# MRPL37 Mitochondrial ribosomal protein L37, Macaca fascicularis

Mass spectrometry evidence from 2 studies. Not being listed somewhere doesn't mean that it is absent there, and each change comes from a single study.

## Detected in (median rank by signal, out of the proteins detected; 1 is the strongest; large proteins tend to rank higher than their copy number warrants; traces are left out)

• cerebral cortex: no. 3000 of 5300 (1 study)
• spinal cord: no. 3600 of 5200 (1 study)

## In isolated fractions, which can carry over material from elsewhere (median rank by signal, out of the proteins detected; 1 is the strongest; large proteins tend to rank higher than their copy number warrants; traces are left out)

• cerebral cortex, synaptosomes: no. 1900 of 7900 (1 study)